NCU09896 Adenylyl-sulfate kinase in Neurospora crassa

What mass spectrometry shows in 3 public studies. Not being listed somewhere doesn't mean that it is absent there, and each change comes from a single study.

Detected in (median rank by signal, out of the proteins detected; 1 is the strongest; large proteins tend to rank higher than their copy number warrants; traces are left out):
- cultured cells	no. 770 of 3200 (2 studies, 530 to 1000)
- conidia	no. 910 of 3600 (1 study)
- mycelium	no. 1100 of 3600 (1 study)